**Homo sapiens KGD4 – Alpha-ketoglutarate dehydrogenase component 4 (entries 1 to 262 of 787)**

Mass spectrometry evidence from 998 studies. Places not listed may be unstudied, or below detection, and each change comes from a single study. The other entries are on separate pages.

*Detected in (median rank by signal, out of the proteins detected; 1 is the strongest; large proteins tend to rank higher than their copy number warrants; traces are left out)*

• glioblastoma primary cells; #170 of 3200 (1 study)
• interventricular septum; #240 of 5400 (1 study)
• Merkel cell carcinoma xenograft tumor (Homo sapiens with Mus musculus); #480 of 11000 (1 study)
• jejunal enterocytes; #410 of 6200 (1 study)
• left ventricle; #370 of 5000 (5 studies, 340 to 520)
• melanoma tumor; #280 of 2700 (1 study)
• kidney tubules; #380 of 5000 (1 study)
• chorionic villus; #140 of 680 (1 study)
• PEO1 cells; #450 of 6300 (1 study)
• motor cortex; #360 of 3000 (1 study)
• left atrium; #530 of 5300 (1 study)
• right atrium; #550 of 5200 (2 studies, 500 to 590)
• OVCAR-3 cells; #670 of 7300 (3 studies, 510 to 3000)
• H460 cells; #560 of 4800 (2 studies, 430 to 680)
• skin tumor; #660 of 6500 (1 study)
• microglia; #710 of 7200 (1 study)
• left atrial appendage; #400 of 2200 (1 study)
• heart; #460 of 2800 (5 studies, 230 to 930)
• bronchoalveolar lavage fluid; #610 of 4600 (1 study)
• intestine; #420 of 2200 (1 study)
• OV231 cells; #770 of 7200 (1 study)
• jejunal mucosa; #730 of 6400 (1 study)
• induced hepatocytes; #710 of 5900 (1 study)
• heart left ventricle; #530 of 2800 (4 studies, 410 to 670)
• H1975 cells; #570 of 3000 (1 study)
• amniotic fluid cells; #570 of 2700 (1 study)
• inner foreskin; #260 of 580 (1 study)
• SK-N-BE(2)-C cells; #800 of 4700 (1 study)
• outer foreskin; #290 of 600 (1 study)
• EBC-1 cells; #860 of 5000 (2 studies, 800 to 920)
• right atrial appendage; #770 of 3900 (1 study)
• cardiac organoids; #890 of 5200 (2 studies, 840 to 950)
• myocardium; #660 of 2800 (1 study)
• DKFZ-BT40 cells; #950 of 5600 (1 study)
• pancreatic ductal adenocarcinoma xenograft (Homo sapiens with Mus musculus); #690 of 2800 (1 study)
• soleus muscle; #920 of 4700 (2 studies, 370 to 1500)
• perirhinal cortex; #980 of 4900 (1 study)
• iPSC-derived cardiomyocytes; #960 of 4600 (6 studies, 400 to 3000)
• DKFZ-BT66 cells; #1100 of 5700 (1 study)
• 2-cell embryo; #1100 of 6100 (1 study)
• BeWo b30 cells; #910 of 4000 (1 study)
• kidney; #720 of 2500 (7 studies, 400 to 1300)
• pancreatic cancer cell lines; #860 of 3500 (1 study)
• kidney cortex; #1000 of 4600 (2 studies, 610 to 1400)
• sensorimotor cortex; #850 of 3200 (1 study)
• low-grade serous ovarian carcinoma cell lines; #1100 of 5500 (1 study)
• skin organoid epidermis; #1300 of 7100 (1 study)
• placental villi (Homo sapiens with Zika virus); #890 of 3200 (1 study)
• astrocytes (Homo sapiens with Human immunodeficiency virus 1 with Severe acute respiratory syndrome coronavirus 2); #1200 of 5600 (1 study)
• kidney tubulointerstitium; #1300 of 6800 (1 study)
• QH cells; #930 of 3500 (1 study)
• entorhinal cortex; #1100 of 4800 (1 study)
• occipital artery; #1000 of 4200 (1 study)
• AMO-1 cells; #1200 of 5300 (1 study)
• HMEC-1 cells; #940 of 3300 (1 study)
• SK-MEL-239 cells; #1100 of 4700 (1 study)
• SK-BR-3 cells; #1200 of 5600 (3 studies, 670 to 3000)
• left ventricle myocardium; #880 of 2700 (2 studies, 290 to 1500)
• iPSC-derived endothelial cells; #1400 of 6700 (1 study)
• H1944 cells; #870 of 2700 (1 study)
• brainstem organoids; #930 of 3000 (1 study)
• germinal vesicle oocytes; #1300 of 6000 (1 study)
• placental villi; #960 of 3200 (1 study)
• frontal cortex; #1100 of 3900 (4 studies, 500 to 1400)
• LGG275 astrocytoma cells; #1200 of 5300 (1 study)
• LX-2 cells; #1500 of 7300 (2 studies, 610 to 2300)
• astrocytes (Homo sapiens with Severe acute respiratory syndrome coronavirus 2); #1300 of 5600 (1 study)
• bile duct; #1200 of 4600 (1 study)
• CA1 region of hippocampus; #1300 of 5300 (1 study)
• brain; #1200 of 4700 (5 studies, 600 to 1900)
• stem cell-derived islets; #1200 of 4700 (1 study)
• muscle-tendon tissue; #970 of 3000 (1 study)
• middle temporal gyrus; #1000 of 3200 (1 study)
• iPSC-derived dopaminergic neurons; #1700 of 8800 (1 study)
• hippocampus; #1200 of 4100 (4 studies, 1100 to 1800)
• mammary xenograft tumor (Homo sapiens with Mus musculus); #1600 of 8100 (1 study)
• CD4+CCR6+ T cells; #1300 of 5000 (1 study)
• iPSC-derived midbrain dopaminergic neurons; #1500 of 6800 (2 studies, 1000 to 2000)
• adrenal gland; #1500 of 6300 (3 studies, 230 to 2800)
• cerebral cortex; #1400 of 5500 (5 studies, 630 to 2500)
• platelets; #1100 of 3500 (4 studies, 480 to 1600)
• HepaRG cells; #870 of 2200 (2 studies, 790 to 940)
• prefrontal cortex; #1700 of 8500 (1 study)
• A549 cells (Homo sapiens with Influenza A virus); #1600 of 7100 (4 studies, 1100 to 2900)
• KM12 cells; #1500 of 6700 (1 study)
• leukemic stem/progenitor cells; #1700 of 7800 (1 study)
• skeletal muscle fibers; #900 of 2300 (4 studies, 580 to 1500)
• prostate tumor orthograft (Homo sapiens with Mus musculus); #1000 of 3000 (1 study)
• parietal cortex; #1200 of 3700 (1 study)
• VCaP cells; #1500 of 6300 (2 studies, 1200 to 1900)
• mobilized peripheral blood CD34+ cells; #1800 of 8300 (1 study)
• C3A cells; #1100 of 3400 (1 study)
• MKN45 cells; #960 of 2400 (1 study)
• NCI-H660 cells; #1900 of 9500 (1 study)
• BE(2)-C cells; #1400 of 5400 (2 studies, 1000 to 1900)
• intestinal organoid monolayers (Homo sapiens with microbial community); #1600 of 6300 (1 study)
• subcutaneous adipose tissue; #1200 of 3900 (3 studies, 650 to 1600)
• MD55A3 cells; #1700 of 7700 (1 study)
• CD4+ T cells; #1700 of 7700 (3 studies, 1600 to 2400)
• aortic smooth muscle cells; #1400 of 5300 (1 study)
• iPSC-derived macrophages; #1500 of 5300 (3 studies, 580 to 2800)
• ERα-CALUX cells; #1400 of 4700 (1 study)
• cerebellum; #1200 of 3500 (4 studies, 580 to 1300)
• type 1 skeletal muscle fibers; #880 of 1900 (1 study)
• SK-N-BE(2) cells; #1700 of 6600 (2 studies, 1300 to 2000)
• NUGC-4 cells; #990 of 2300 (1 study)
• jejunal enteroids; #1700 of 6700 (1 study)
• HMC3 cells; #1900 of 8100 (2 studies, 1500 to 2300)
• premotor cortex; #1300 of 3700 (1 study)
• hESC-derived organoids; #1800 of 7200 (1 study)
• right ventricle myocardium; #1100 of 2600 (1 study)
• H1299 cells; #1800 of 7300 (3 studies, 700 to 2400)
• hepatocyte-like cells; #1200 of 3300 (1 study)
• head and neck squamous cell carcinoma tumor; #2000 of 9200 (1 study)
• U-87 MG cells; #1900 of 7900 (2 studies, 1000 to 2800)
• LNCaP cells; #1500 of 4900 (6 studies, 1200 to 4000)
• primary hepatocytes; #1600 of 5400 (2 studies, 1300 to 1800)
• oral squamous cell carcinoma; #1400 of 4600 (1 study)
• NCI-H23 cells; #1700 of 6100 (2 studies, 1400 to 2000)
• NBL-S cells; #1300 of 3900 (1 study)
• IMR-90 cells; #1900 of 7500 (1 study)
• THP-1 macrophages; #1500 of 4800 (8 studies, middle half 1100 to 2300)
• CD3+ T cells; #1200 of 3100 (1 study)
• alveolar type 2 epithelial cells; #1100 of 2600 (1 study)
• astrocytes; #1600 of 5600 (1 study)
• substantia nigra; #1500 of 4800 (3 studies, 720 to 2500)
• HPAF-II cells; #1100 of 2300 (2 studies, 640 to 1500)
• SK-N-SH cells; #1300 of 3300 (1 study)
• PNT1A cells; #1600 of 5300 (1 study)
• CuFi-5 cells; #1400 of 3700 (1 study)
• pericytes (Homo sapiens with Severe acute respiratory syndrome coronavirus 2); #1800 of 6500 (1 study)
• glioblastoma cells; #1900 of 6900 (2 studies, 1600 to 2200)
• craniopharyngioma; #1400 of 3600 (1 study)
• temporal lobe; #1400 of 3800 (1 study)
• regulatory T cells; #1300 of 3100 (1 study)
• monocyte-derived macrophages; #1700 of 5700 (7 studies, 1100 to 3300)
• iPSC-derived microglia; #1900 of 6500 (3 studies, 970 to 3900)
• tonsil; #1600 of 5000 (1 study)
• granulosa cells; #1500 of 4000 (4 studies, 960 to 2000)
• skeletal muscle; #1100 of 2100 (16 studies, middle half 760 to 1200)
• H441 cells; #2000 of 7700 (2 studies, 1800 to 2300)
• keratinocytes; #1500 of 4100 (6 studies, 1200 to 2400)
• Huh7 xenograft tumor (Homo sapiens with Mus musculus); #1600 of 4400 (1 study)
• naive T cells; #1700 of 5400 (1 study)
• visceral adipose tissue; #1100 of 2300 (1 study)
• induced neurons; #2100 of 7600 (3 studies, 1300 to 3300)
• BT40 cells; #1600 of 4600 (1 study)
• lung microvascular endothelial cells; #1600 of 4600 (1 study)
• colorectal cancer organoids; #1900 of 6200 (3 studies, 1400 to 3800)
• conventional CD4+ T cells; #1300 of 3000 (1 study)
• pancreatic cancer cells; #1900 of 6300 (3 studies, 770 to 2300)
• esophagus; #1400 of 3400 (3 studies, 960 to 2700)
• temporal artery; #1500 of 4200 (1 study)
• SK-OV-3 cells; #1500 of 3900 (3 studies, 260 to 2800)
• breast tumor; #1600 of 4600 (5 studies, 750 to 2900)
• OV81.2 cells; #2000 of 7200 (1 study)
• CD34+ hematopoietic stem/progenitor cells; #2000 of 7000 (1 study)
• HEK293 Flp-In cells; #2200 of 8400 (1 study)
• B-ALL cells; #1000 of 1800 (1 study)
• memory T cells; #1800 of 5500 (1 study)
• skin mast cells; #1300 of 2900 (1 study)
• NCI-H2030 cells; #1800 of 5600 (2 studies, 1700 to 1900)
• TT cells; #2200 of 8100 (1 study)
• meibomian gland carcinoma cells; #1500 of 3800 (1 study)
• OPM-2 cells; #2200 of 8100 (1 study)
• teratoma; #1400 of 3400 (1 study)
• SK-N-SH cells (Homo sapiens with Japanese encephalitis virus); #1400 of 3200 (1 study)
• LP-1 cells; #2200 of 8100 (1 study)
• adipocytes; #1400 of 3000 (1 study)
• SU.86.86 cells; #2200 of 7900 (1 study)
• monocyte-derived dendritic cells; #1100 of 2100 (1 study)
• SK-N-SH cells (Homo sapiens with West Nile virus); #1400 of 3200 (1 study)
• dorsolateral prefrontal cortex; #1300 of 2800 (1 study)
• sperm; #1700 of 4500 (6 studies, 430 to 3300)
• liver metastasis; #2100 of 7000 (1 study)
• OMM2.3 cells; #1400 of 3300 (1 study)
• pericytes (Homo sapiens with Human immunodeficiency virus 1 with Severe acute respiratory syndrome coronavirus 2); #2000 of 6500 (1 study)
• type 2 skeletal muscle fibers; #1100 of 1900 (1 study)
• T-REx-293 cells; #2100 of 7100 (2 studies, 1900 to 2400)
• paraganglioma; #1500 of 3500 (1 study)
• MEG-01 cells; #2200 of 7300 (2 studies, 1900 to 2400)
• colon goblet cells; #2100 of 6800 (1 study)
• HSMM-C3 cells; #1600 of 4100 (1 study)
• CD8+ T cells; #1100 of 2000 (2 studies, 910 to 1400)
• oocytes; #1100 of 1900 (1 study)
• RH36 cells; #1700 of 4300 (1 study)
• adipose tissue mast cells; #1400 of 3000 (1 study)
• MDA-MB-415 cells; #1600 of 4000 (1 study)
• endothelial colony forming cells; #2300 of 8300 (1 study)
• dermal fibroblasts; #1900 of 5700 (8 studies, middle half 1800 to 2700)
• LS180 cells; #2700 of 11000 (1 study)
• MCF10A cells; #2000 of 6000 (8 studies, middle half 1600 to 2700)
• thyroid gland; #1400 of 2800 (2 studies, 710 to 2000)
• AML cells; #2000 of 5800 (4 studies, 1000 to 3800)
• hepatic progenitor cells; #1500 of 3400 (1 study)
• hepatocytes; #1500 of 3500 (7 studies, 1300 to 2400)
• Hs 766T cells; #1300 of 2700 (1 study)
• A549-ACE2 cells (Homo sapiens with Severe acute respiratory syndrome-related coronavirus); #2000 of 5700 (1 study)
• ovarian tumor; #2200 of 7300 (3 studies, 2100 to 3300)
• DAOY cells; #2000 of 5900 (2 studies, 1500 to 2500)
• blood platelets; #1300 of 2600 (2 studies)
• Flp-In 293 cells; #2300 of 7700 (1 study)
• proximal tubular epithelial cells; #2100 of 6400 (1 study)
• MM.1S cells; #2000 of 5900 (7 studies, 1600 to 4700)
• Huh7 cells (Homo sapiens with MERS coronavirus); #2200 of 6900 (1 study)
• HFF-1 cells (Homo sapiens with Human betaherpesvirus 5); #1900 of 5100 (1 study)
• Caco-2 cells; #1800 of 4900 (6 studies, 1400 to 2900)
• monocytes; #1600 of 3400 (2 studies, 1200 to 1900)
• synovial fibroblasts; #1700 of 4100 (2 studies, 680 to 2700)
• Ewing sarcoma cells; #2300 of 7300 (1 study)
• NCI-H1975 cells; #2400 of 7900 (1 study)
• gastric cancer cell lines; #2300 of 7500 (1 study)
• liver spheroids; #2100 of 5900 (1 study)
• spleen; #1500 of 3200 (1 study)
• monocyte-derived mature dendritic cells (Homo sapiens with Human alphaherpesvirus 1); #1700 of 3900 (1 study)
• colon mucosa; #1700 of 3700 (4 studies, 1600 to 3100)
• frontal lobe; #1500 of 3000 (1 study)
• myotubes; #1300 of 2300 (2 studies, 1300 to 1400)
• retinal pigment epithelium; #2300 of 7100 (1 study)
• ileum; #1700 of 3500 (1 study)
• MCF-7 cells; #2000 of 5000 (26 studies, middle half 1500 to 2600)
• JeKo-1 cells; #2100 of 5500 (1 study)
• SK-N-BE(2) cells (Homo sapiens with Human alphaherpesvirus 3); #2100 of 5600 (1 study)
• bronchial epithelial cells (Homo sapiens with Severe acute respiratory syndrome-related coronavirus); #2000 of 5400 (1 study)
• TEX cells; #2300 of 6800 (1 study)
• NCI-H292 cells; #1300 of 2000 (1 study)
• SW480 and SW620 cells; #1700 of 3700 (1 study)
• AsPC-1 cells; #1800 of 4000 (3 studies, 1200 to 4100)
• HMy2.C1R cells; #2500 of 7700 (1 study)
• colon cancer cells; #2200 of 6100 (1 study)
• iPSC-derived astrocytes; #2300 of 6800 (3 studies, 890 to 4300)
• medulloblastoma tumor; #2600 of 8300 (1 study)
• articular chondrocytes; #2400 of 7200 (1 study)
• lung; #2100 of 5300 (6 studies, 1200 to 3900)
• liver; #2000 of 4800 (16 studies, middle half 1500 to 2500)
• SW1990 cells; #2400 of 7000 (1 study)
• aortic endothelial cells; #2200 of 6100 (2 studies, 1600 to 2800)
• esophageal epithelium; #1400 of 2500 (1 study)
• liver endothelial cells; #2600 of 8400 (1 study)
• cardiac microtissue; #1600 of 3300 (1 study)
• A431 cells; #2600 of 7900 (3 studies, 1300 to 2700)
• HEK293T cells; #2200 of 5700 (31 studies, middle half 1700 to 2800)
• white matter; #1700 of 3600 (3 studies, 1400 to 3600)
• CD8+ CAR-T cells; #2300 of 6400 (1 study)
• induced regulatory T cells; #1700 of 3500 (1 study)
• 22Rv1 cells; #2100 of 5200 (7 studies, 680 to 5000)
• diffuse intrinsic pontine glioma cells; #1500 of 2600 (1 study)
• AC16 cells; #2300 of 6500 (2 studies, 2200 to 2500)
• kidney endothelial cells; #2700 of 8500 (1 study)
• cancer cell lines; #2400 of 6900 (2 studies, 2300 to 2500)
• dermal microvascular endothelial cells; #2400 of 6700 (2 studies, 1800 to 2900)
• peripheral blood leukocytes; #1800 of 4100 (1 study)
• CFPAC-1 cells; #1400 of 2300 (1 study)
• bronchial epithelial cells (Homo sapiens with Severe acute respiratory syndrome coronavirus 2); #2100 of 5400 (1 study)
• aortic valve; #1800 of 3800 (1 study)
• medulloblastoma; #2600 of 7700 (2 studies, 2500 to 2600)
• C-28/I2 cells; #1800 of 3800 (1 study)
• KCNR cells; #2700 of 8700 (1 study)
• RPTEC/TERT1 cells; #1700 of 3300 (2 studies, 1600 to 1700)
• HEK293 cells; #2400 of 6700 (32 studies, middle half 1900 to 3300)
• SK-MEL-147 cells; #2600 of 8000 (1 study)
• Panc-1 cells; #2300 of 5900 (7 studies, 1000 to 4300)